Effect of mutating the LC3-interacting region on FAM134B oligomer partners in human HEK293T cells

FAM134B is an ER-phagy receptor that links ER membranes to autophagosomes. It does this through an LC3-interacting region (LIR), a short motif that binds ATG8-family proteins such as LC3B and GABARAP. Wild-type FAM134B or a version with a mutated LIR was fused to halves of the Venus protein and expressed in HEK293T cells. FAM134B oligomers were then captured on GFP-trap beads and the co-purifying proteins were compared.

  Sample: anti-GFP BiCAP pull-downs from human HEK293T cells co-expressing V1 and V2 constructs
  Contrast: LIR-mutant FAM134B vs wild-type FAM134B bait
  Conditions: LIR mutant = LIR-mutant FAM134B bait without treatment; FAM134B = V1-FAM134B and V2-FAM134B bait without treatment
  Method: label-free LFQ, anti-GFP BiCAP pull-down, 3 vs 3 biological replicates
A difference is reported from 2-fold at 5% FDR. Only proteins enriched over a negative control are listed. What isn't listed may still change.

Of 2501 proteins tested, 7 were higher and 18 lower in “LIR mutant” than in “FAM134B”.

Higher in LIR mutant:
Ras-related protein Rab-18 (RAB18): 2.7-fold, 3/3 agree; Non-selective voltage-gated ion channel VDAC1 (VDAC1): 2.3-fold, 3/3 agree; Cytochrome b5 (CYB5A): 2.3-fold, 3/3 agree; Non-selective voltage-gated ion channel VDAC2 (VDAC2): 2.2-fold, 3/3 agree; CDGSH iron-sulfur domain-containing protein 2 (CISD2): 2.1-fold, 3/3 agree; Rhomboid domain-containing protein 3 (RHBDD3): 2.1-fold, 3/3 agree; Membrane-associated progesterone receptor component 1 (PGRMC1): 2-fold, 3/3 agree.

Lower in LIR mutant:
Microtubule-associated protein 1 light chain 3 beta 2 (MAP1LC3B2/MAP1LC3B/MAP1LC3A): 170-fold, 3/3 agree; Gamma-aminobutyric acid receptor-associated protein (GABARAP): 19-fold, 3/3 agree; Receptor expression-enhancing protein 3 (REEP3): 16-fold, 3/3 agree; Receptor expression-enhancing protein 2 (REEP2): 15-fold, 3/3 agree; Gamma-aminobutyric acid receptor-associated protein-like 1 (GABARAPL1): 12-fold, 3/3 agree; Protein O-linked-mannose beta-1,4-N-acetylglucosaminyltransferase 2 (POMGNT2): 11-fold, 2/2 agree; Gamma-aminobutyric acid receptor-associated protein-like 2 (GABARAPL2): 10-fold, 3/3 agree; Acyl-CoA dehydrogenase family member 11 (ACAD11): 4-fold, 3/3 agree; Transmembrane anterior posterior transformation protein 1 homolog (TAPT1): 3.8-fold, 3/3 agree; DnaJ homolog subfamily C member 11 (DNAJC11): 3.6-fold, 3/3 agree; Receptor expression-enhancing protein 4 (REEP4): 3.4-fold, 3/3 agree; MICOS complex subunit MIC25 (CHCHD6): 2.9-fold, 3/3 agree; Cytochrome b-c1 complex subunit 6, mitochondrial (UQCRH/UQCRHL): 2.9-fold, 2/2 agree; Ubiquitin-like modifier-activating enzyme ATG7 (ATG7): 2.7-fold, 3/3 agree; Diacylglycerol O-acyltransferase 1 (DGAT1): 2.6-fold, 3/3 agree; MICOS complex subunit MIC19 (CHCHD3): 2.3-fold, 3/3 agree; MICOS complex subunit MIC60 (IMMT): 2.2-fold, 3/3 agree.
ATPase family AAA domain-containing protein 3B (ATAD3B): 2.1-fold, 3/3 agree.

The sharpest losses with the LIR mutant include the ATG8-family proteins: LC3B falls about 170-fold, and GABARAP, GABARAPL1 and GABARAPL2 fall roughly 10- to 19-fold. These are the proteins the motif is known to bind. The ER-shaping proteins REEP2 and REEP3 also fall about 15-fold, while the few gains are small, about two- to threefold.